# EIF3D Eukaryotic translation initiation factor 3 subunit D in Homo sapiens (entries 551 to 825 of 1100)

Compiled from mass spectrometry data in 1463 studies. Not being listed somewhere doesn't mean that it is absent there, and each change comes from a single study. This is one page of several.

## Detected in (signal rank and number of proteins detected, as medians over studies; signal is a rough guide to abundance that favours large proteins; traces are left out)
- microglia: no. 1300 of 7200 (1 study)
- NBL-S cells: no. 950 of 3900 (1 study)
- 3D bone model: no. 880 of 3300 (1 study)
- skin mast cells: no. 820 of 2900 (1 study)
- peripheral blood leukocytes: no. 970 of 4100 (1 study)
- myoblasts (Homo sapiens with Zika virus): no. 880 of 3300 (1 study)
- cytotrophoblast progenitor cells: no. 830 of 2900 (1 study)
- Huh7 cells (Homo sapiens with Poliovirus): no. 650 of 1800 (1 study)
- SK-N-SH cells (Homo sapiens with Japanese encephalitis virus): no. 870 of 3200 (1 study)
- PL45 cells: no. 760 of 2500 (1 study)
- Huh7 cells (Homo sapiens with Dengue virus): no. 660 of 1800 (1 study)
- ventricular zone: no. 780 of 2600 (1 study)
- CD8+ T cells: no. 750 of 2400 (4 studies, 640 to 800)
- H460 cells: no. 1100 of 4800 (2 studies, 1000 to 1100)
- HEK293T cells (Homo sapiens with Human immunodeficiency virus 2): no. 450 of 820 (1 study)
- medulloblastoma tumor: no. 1400 of 8300 (1 study)
- foreskin fibroblasts: no. 860 of 3000 (3 studies, 700 to 900)
- adipose-derived stem cells: no. 870 of 3100 (1 study)
- CFPAC-1 cells: no. 740 of 2200 (2 studies, 720 to 760)
- frontal lobe: no. 860 of 3000 (1 study)
- ileum: no. 950 of 3500 (1 study)
- SK-N-SH cells: no. 920 of 3300 (1 study)
- head and neck squamous cell carcinoma tumor: no. 1500 of 9200 (1 study)
- cartilage chondrocytes: no. 890 of 3100 (1 study)
- KURAMOCHI cells: no. 1100 of 5100 (1 study)
- internal thoracic artery endothelial cells: no. 880 of 3000 (1 study)
- MO3.13 cells: no. 690 of 1800 (4 studies, 350 to 1000)
- liver metastasis: no. 1400 of 7000 (1 study)
- medulloblastoma: no. 1400 of 7700 (2 studies)
- gingival fibroblasts (Homo sapiens with Human alphaherpesvirus 1): no. 1200 of 5200 (1 study)
- HMC3 cells: no. 1500 of 8100 (2 studies, 990 to 1900)
- neurons: no. 1200 of 5800 (1 study)
- rectal cancer: no. 1000 of 4000 (1 study)
- bone marrow mesenchymal stromal cells: no. 1100 of 4800 (2 studies, 1100 to 1200)
- pancreatic stellate cells: no. 1100 of 4200 (1 study)
- double-positive cells: no. 1200 of 5800 (1 study)
- SK-OV-3 cells: no. 1100 of 4400 (4 studies, 770 to 1200)
- HFE145 cells: no. 800 of 2400 (1 study)
- ovarian carcinoma: no. 1100 of 4400 (1 study)
- Ewing sarcoma cells: no. 1400 of 7300 (1 study)
- BT-20 cells: no. 1300 of 6000 (2 studies, 1100 to 1400)
- lung: no. 1100 of 4000 (8 studies, middle half 910 to 1500)
- RH36 cells: no. 1100 of 4300 (1 study)
- paraganglioma: no. 980 of 3500 (1 study)
- intervertebral disc: no. 620 of 1400 (1 study)
- HSMM-C3 cells: no. 1100 of 4100 (1 study)
- colorectal cancer organoids: no. 1300 of 6200 (3 studies, 670 to 1500)
- placental villi: no. 950 of 3200 (1 study)
- Capan-2 cells: no. 820 of 2400 (3 studies, 790 to 1200)
- KGN cells: no. 1100 of 4100 (3 studies, 910 to 1200)
- reticulocytes: no. 570 of 1200 (1 study)
- esophagus: no. 880 of 2800 (6 studies, 460 to 1300)
- bile duct: no. 1100 of 4600 (1 study)
- iPSC-derived retinal pigment epithelium: no. 1500 of 7600 (1 study)
- stem cell-derived cardiomyocyte aggregates: no. 1100 of 4000 (1 study)
- HCC1937 cells: no. 1100 of 4100 (1 study)
- pheochromocytoma cells: no. 1000 of 3600 (1 study)
- pancreatic ductal adenocarcinoma xenograft (Homo sapiens with Mus musculus): no. 890 of 2800 (1 study)
- B cells: no. 1100 of 4400 (2 studies, 940 to 1300)
- HFF-1 cells (Homo sapiens with Monkeypox virus): no. 940 of 3000 (1 study)
- neural stem cell spheroids: no. 880 of 2600 (1 study)
- OMM2.3 cells: no. 980 of 3300 (1 study)
- esophageal epithelium: no. 850 of 2500 (1 study)
- differentiated neurons: no. 970 of 3200 (1 study)
- diffuse intrinsic pontine glioma cells: no. 880 of 2600 (1 study)
- perirhinal cortex: no. 1200 of 4900 (1 study)
- glomeruli: no. 1100 of 3800 (2 studies, 970 to 1200)
- VCaP cells: no. 1400 of 6300 (2 studies, 930 to 1800)
- MDA-MB-415 cells: no. 1100 of 4000 (1 study)
- liver spheroids: no. 1300 of 5900 (1 study)
- dentate gyrus: no. 1200 of 4900 (1 study)
- telencephalic organoids: no. 1400 of 5900 (1 study)
- epidermis: no. 840 of 2300 (3 studies, 350 to 910)
- iPSC-derived cardioids: no. 1200 of 4600 (1 study)
- patient-derived glioblastoma cells: no. 1100 of 4100 (1 study)
- iPSC-derived microglia: no. 1200 of 4800 (4 studies, 950 to 1400)
- pericytes (Homo sapiens with Human immunodeficiency virus 1 with Severe acute respiratory syndrome coronavirus 2): no. 1400 of 6500 (1 study)
- tumor: no. 1400 of 6200 (1 study)
- CD4+ T cells: no. 1300 of 5200 (4 studies, 780 to 2200)
- IMR-90 cells: no. 1500 of 7500 (1 study)
- Tig120 fibroblasts: no. 1100 of 3500 (1 study)
- monocyte-derived macrophages: no. 1100 of 3900 (10 studies, middle half 750 to 1300)
- granulosa cells: no. 1100 of 4000 (4 studies, 1000 to 1400)
- skin: no. 1100 of 3400 (10 studies, middle half 840 to 1200)
- pancreatic tumor epithelium: no. 1000 of 3200 (1 study)
- jejunal enteroids: no. 1500 of 6700 (1 study)
- tumor interstitial fluid: no. 860 of 2200 (1 study)
- thyroid gland: no. 1200 of 4100 (2 studies, 1000 to 1300)
- HEK293T cells (Homo sapiens with Human immunodeficiency virus 1): no. 540 of 890 (1 study)
- pluripotent stem cell-derived neurons: no. 1200 of 4100 (1 study)
- ascending colon: no. 870 of 2300 (1 study)
- H1944 cells: no. 950 of 2700 (1 study)
- colon: no. 1200 of 4400 (7 studies, 1100 to 2800)
- MKN45 cells: no. 910 of 2400 (1 study)
- iPSC-derived midbrain dopaminergic neurons: no. 1500 of 6800 (2 studies, 1500 to 1600)
- Purkinje cells: no. 1100 of 3400 (1 study)
- pericytes (Homo sapiens with Severe acute respiratory syndrome coronavirus 2): no. 1500 of 6500 (1 study)
- interventricular septum: no. 1400 of 5400 (1 study)
- cardiac organoids: no. 1400 of 5200 (2 studies, 1200 to 1600)
- BPH1 cells: no. 740 of 1600 (1 study)
- pancreatic stroma: no. 1400 of 5300 (1 study)
- dermis: no. 940 of 2500 (2 studies, 470 to 1400)
- pancreatic islets: no. 1300 of 4700 (3 studies, 1200 to 1400)
- skeletal muscle myotubes: no. 1100 of 3400 (2 studies, 760 to 1400)
- prostate tumor xenograft: no. 730 of 1500 (1 study)
- kidney organoids: no. 1200 of 3800 (2 studies, 860 to 1500)
- primary hepatocytes: no. 1300 of 4900 (3 studies, 1200 to 1500)
- H292 cells: no. 770 of 1700 (1 study)
- H1975 cells: no. 1000 of 3000 (1 study)
- hESC-derived organoids: no. 1600 of 7200 (1 study)
- cortical organoids: no. 1300 of 4900 (4 studies, 720 to 1400)
- cardiac fibroblasts: no. 1100 of 3200 (2 studies, 650 to 1500)
- HSC-6 cells: no. 1100 of 3200 (1 study)
- VL-17A cells: no. 1500 of 6100 (1 study)
- coronary artery endothelial cells: no. 1200 of 3900 (4 studies, 780 to 1500)
- NUGC-4 cells: no. 920 of 2300 (1 study)
- nasal mucosa: no. 1200 of 4000 (1 study)
- urinary bladder: no. 1100 of 3100 (2 studies, 670 to 1500)
- iPSC-derived midbrain progenitor cells: no. 1600 of 6700 (1 study)
- CA1 region of hippocampus: no. 1400 of 5300 (1 study)
- bone marrow plasma cells: no. 1400 of 4900 (2 studies, 720 to 2000)
- macrophages: no. 1200 of 3600 (2 studies, 480 to 1800)
- meninges: no. 1100 of 3100 (1 study)
- ovary: no. 1200 of 3600 (2 studies, 1100 to 1300)
- spleen: no. 1100 of 3200 (1 study)
- skin-derived mast cells: no. 1300 of 4100 (1 study)
- sonicate fluid: no. 1000 of 2700 (1 study)
- exocrine pancreas parenchyma: no. 980 of 2500 (1 study)
- C3A cells: no. 1200 of 3400 (1 study)
- cardiac microtissue: no. 1100 of 3300 (1 study)
- honeycomb cyst airway: no. 1200 of 3500 (1 study)
- HCT-15 cells: no. 1500 of 5900 (2 studies, 550 to 2500)
- iPSC-derived macrophages: no. 1300 of 4500 (4 studies, 840 to 2100)
- EBC-1 cells: no. 1700 of 7100 (1 study)
- skin tumor: no. 1600 of 6500 (1 study)
- mature scar: no. 750 of 1400 (1 study)
- cortical plate: no. 1000 of 2600 (1 study)
- liver: no. 1400 of 4700 (20 studies, middle half 1200 to 1800)
- chronic lymphocytic leukemia cells: no. 1200 of 3800 (3 studies, 810 to 1800)
- pancreatic tumor: no. 1400 of 5100 (4 studies, 1100 to 1600)
- HepaRG cells: no. 950 of 2200 (2 studies, 900 to 1000)
- prostate: no. 1400 of 4700 (2 studies, 1100 to 1700)
- iPSC-derived cortical neurons: no. 1500 of 5500 (2 studies, 1100 to 2000)
- SNU-475 cells: no. 670 of 1000 (1 study)
- myospheres: no. 1000 of 2500 (1 study)
- CuFi-5 cells: no. 1300 of 3700 (1 study)
- brown adipocytes: no. 1200 of 3100 (1 study)
- HD-MB03 cells: no. 1400 of 4300 (2 studies, 1300 to 1500)
- melanoma tumor: no. 1100 of 2700 (1 study)
- right atrium: no. 1600 of 5200 (2 studies, 1400 to 1700)
- embryo: no. 740 of 1200 (1 study)
- hippocampal graft (Homo sapiens with Mus musculus): no. 1900 of 7600 (1 study)
- germinal vesicle oocytes: no. 1700 of 6000 (1 study)
- heart left ventricle: no. 1800 of 6800 (2 studies, 1500 to 2100)
- air-liquid interface bronchial epithelial cultures (Homo sapiens with Rhinovirus C): no. 950 of 1900 (1 study)
- intestinal organoid monolayers (Homo sapiens with microbial community): no. 1700 of 6300 (1 study)
- umbilical cord blood: no. 1000 of 2200 (1 study)
- glioblastoma stem cells: no. 1200 of 2900 (2 studies, 700 to 1700)
- HBLAK cells: no. 1100 of 2400 (1 study)
- subcutaneous adipose tissue: no. 1400 of 3900 (2 studies, 860 to 1900)
- fibroblastic foci: no. 980 of 2000 (2 studies, 780 to 1200)
- cultured adipocytes: no. 1700 of 6000 (1 study)
- entorhinal cortex: no. 1500 of 4800 (1 study)
- adrenal gland: no. 1800 of 6300 (3 studies, 1500 to 2300)
- HCA2 fibroblasts: no. 980 of 2000 (1 study)
- distal colon: no. 880 of 1600 (1 study)
- tumor-associated macrophages: no. 1500 of 4700 (2 studies, 860 to 2200)
- tear fluid: no. 1300 of 3100 (4 studies, 880 to 1600)
- WI-38 cells: no. 1100 of 2500 (1 study)
- blood platelets: no. 1400 of 3700 (2 studies, 1300 to 1400)
- prefrontal cortex: no. 2100 of 8500 (1 study)
- anterior lens capsule: no. 1700 of 5500 (1 study)
- monocyte-derived dendritic cells: no. 1100 of 2100 (1 study)
- circulating osteoprogenitor cells: no. 1200 of 2900 (1 study)
- lymph node: no. 1000 of 2000 (1 study)
- sperm: no. 1600 of 5000 (5 studies, 710 to 1800)
- colon mucosa: no. 1400 of 3700 (4 studies, 1200 to 1500)
- heart: no. 1500 of 4200 (3 studies, 1400 to 1800)
- jejunal mucosa: no. 1900 of 6400 (1 study)
- endometrial stromal cells: no. 840 of 1300 (1 study)
- menstrual blood-derived mesenchymal stem cells: no. 840 of 1300 (1 study)
- CHLA-266 cells: no. 1200 of 2700 (1 study)
- 2-cell embryo: no. 1800 of 6100 (1 study)
- metastatic tumor: no. 1100 of 2100 (1 study)
- maternal-fetal contact region: no. 830 of 1200 (1 study)
- blood neutrophils: no. 1500 of 3900 (8 studies, middle half 1200 to 1800)
- left atrial appendage: no. 1100 of 2200 (1 study)
- trigeminal ganglion: no. 1100 of 2300 (1 study)
- teratoma: no. 1400 of 3400 (1 study)
- C-33 A cells: no. 890 of 1400 (1 study)
- skeletal muscle: no. 1300 of 2700 (11 studies, middle half 1100 to 1700)
- hepatocyte spheroids: no. 1400 of 3200 (3 studies, 950 to 1500)
- right atrial appendage: no. 1500 of 3900 (1 study)
- cortical neurons: no. 1100 of 2200 (1 study)
- QH cells: no. 1400 of 3500 (1 study)
- sputum: no. 1000 of 1800 (1 study)
- proximal colon: no. 960 of 1600 (1 study)
- left atrium: no. 1800 of 5300 (1 study)
- adipocytes: no. 1500 of 3700 (2 studies, 950 to 2100)
- amniotic fluid cells: no. 1300 of 2700 (1 study)
- left ventricle: no. 1800 of 5000 (5 studies, 1500 to 2500)
- myotubes: no. 1200 of 2500 (3 studies, 600 to 1300)
- amnion: no. 1100 of 2100 (1 study)
- craniopharyngioma: no. 1500 of 3600 (1 study)
- thoracic aorta: no. 2100 of 6800 (1 study)
- visceral adipose tissue: no. 1200 of 2400 (2 studies, 870 to 1600)
- lymph node perfusate: no. 970 of 1500 (1 study)
- urine: no. 1200 of 2300 (1 study)
- gastric tumor tissue immune cells: no. 1000 of 1600 (1 study)
- D283 Med cells: no. 2500 of 9600 (1 study)
- adrenal medulla: no. 1200 of 2400 (1 study)
- intrahepatic cholangiocarcinoma cell lines: no. 1300 of 2700 (1 study)
- neutrophils: no. 1400 of 3100 (4 studies, 1100 to 1600)
- midbrain organoids: no. 1700 of 4400 (2 studies)
- OV231 cells: no. 2200 of 7200 (1 study)
- kidney cortex: no. 1400 of 3100 (3 studies, 490 to 1700)
- nasal secretions: no. 960 of 1400 (1 study)
- hepatocytes: no. 1500 of 3500 (7 studies, 1200 to 1700)
- MDA-MB-435 cells: no. 1200 of 2000 (1 study)
- myocardium: no. 1400 of 2800 (1 study)
- thrombus: no. 1300 of 2300 (1 study)
- BJ fibroblasts: no. 1300 of 2500 (1 study)
- lung airway cells: no. 1000 of 1500 (1 study)
- hepatic progenitor cells: no. 1500 of 3400 (1 study)
- brain: no. 2000 of 5700 (2 studies)
- pancreatic tumor stroma: no. 1200 of 1900 (1 study)
- H1792 cells: no. 1400 of 2900 (1 study)
- kidney: no. 1700 of 3900 (5 studies, 1400 to 2000)
- frontal cortex: no. 1900 of 5100 (2 studies)
- glioblastoma primary cells: no. 1500 of 3200 (1 study)
- alveolar type 2 epithelial cells: no. 1400 of 2600 (1 study)
- platelets: no. 1600 of 3500 (5 studies, 1300 to 2300)
- jejunal enterocytes: no. 2200 of 6200 (1 study)
- glomerulus: no. 1200 of 1900 (3 studies, 1000 to 1200)
- bronchoalveolar lavage fluid: no. 1600 of 3200 (2 studies, 900 to 2300)
- left ventricle myocardium: no. 1500 of 2800 (1 study)
- temporal artery: no. 1800 of 4200 (1 study)
- cerebral cortex: no. 2100 of 5500 (4 studies, 1300 to 2600)
- mitral valve: no. 1500 of 3000 (1 study)
- femoral artery: no. 1700 of 3600 (1 study)
- olfactory bulb: no. 1600 of 3000 (2 studies, 1400 to 1800)
- ABC-1 cells: no. 1700 of 3300 (1 study)
- iris: no. 1500 of 2800 (1 study)
- 1411H cells: no. 1300 of 2100 (1 study)
- cerebellum: no. 1800 of 3700 (3 studies, 1000 to 2200)
- ReN-derived astrocytes: no. 1500 of 2300 (1 study)
- intestine: no. 1500 of 2600 (1 study)
- gingival crevicular fluid (Homo sapiens with microbial community): no. 1500 of 2500 (1 study)
- skeletal muscle fibers: no. 1500 of 2300 (4 studies, 1200 to 1700)
- pleura: no. 2300 of 5500 (1 study)
- kidney tubules: no. 2200 of 5000 (1 study)
- uterine fluid: no. 1500 of 2400 (1 study)
- small airway: no. 1600 of 2600 (1 study)
- brainstem: no. 2000 of 4000 (1 study)
- high-grade glioma: no. 2200 of 4600 (1 study)
- proximal tubular epithelial cells: no. 2600 of 6400 (1 study)
- dorsolateral prefrontal cortex: no. 1700 of 2800 (1 study)
- soleus muscle: no. 2300 of 4700 (2 studies, 1200 to 3300)
- colon submucosa/wall: no. 1800 of 3000 (1 study)
- hepatocyte-like cells: no. 1900 of 3300 (1 study)
- endometrium: no. 2200 of 4000 (1 study)
- PEO1 cells: no. 2800 of 6300 (1 study)
- temporal cortex: no. 2300 of 4300 (1 study)
- HFF cells infected with parasites (Toxoplasma gondii with Homo sapiens): no. 2300 of 4000 (1 study)
- hippocampus: no. 2400 of 4200 (3 studies, 1500 to 2700)
- stem cell-derived islets: no. 2600 of 4700 (1 study)
- glioblastoma tumor: no. 2200 of 3100 (1 study)
- middle temporal gyrus: no. 2200 of 3200 (1 study)
- substantia nigra: no. 2800 of 5000 (2 studies, 2400 to 3100)
- sensorimotor cortex: no. 2200 of 3200 (1 study)
- premotor cortex: no. 2500 of 3700 (1 study)
- carotid atherosclerotic plaque: no. 2800 of 4400 (1 study)
- occipital artery: no. 2900 of 4200 (1 study)
- mammary xenograft tumor (Homo sapiens with Mus musculus): no. 4700 of 8100 (1 study)

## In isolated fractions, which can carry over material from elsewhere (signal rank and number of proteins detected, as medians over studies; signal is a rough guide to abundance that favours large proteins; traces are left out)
- T-47D cells, extracellular vesicles: no. 58 of 690 (1 study)